CHLRE_11g467617v5 Uncharacterized protein in Chlamydomonas reinhardtii

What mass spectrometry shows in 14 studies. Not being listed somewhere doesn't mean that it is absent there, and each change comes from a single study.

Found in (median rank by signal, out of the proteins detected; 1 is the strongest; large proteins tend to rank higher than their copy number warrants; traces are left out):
  cultured cells: #850 of 2400 (14 studies, middle half 570 to 1100)

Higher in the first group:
  very low CO2 (24 h) vs high CO2, in wild type, in Chlamydomonas reinhardtii CC-4349 cells grown photoautotrophically: 3.8× (n=6)
  very low CO2 (24 h) vs high CO2, in CP12 deletion mutant, in Chlamydomonas reinhardtii CC-4349 cells grown photoautotrophically: 3.5× (n=6)